Xenopus tropicalis rab18 (RAB18, member RAS oncogene family)

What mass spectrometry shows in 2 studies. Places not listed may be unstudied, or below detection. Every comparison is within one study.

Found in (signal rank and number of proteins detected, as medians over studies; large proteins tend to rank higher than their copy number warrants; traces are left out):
- embryo | no. 790 of 1900 (1 study)
- back skin | no. 1100 of 2100 (1 study)
- toe tip | no. 1400 of 2300 (1 study)

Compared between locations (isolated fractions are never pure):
- clawed inner toe tips vs back skin [Xenopus tropicalis]: 6.2-fold lower (n=3)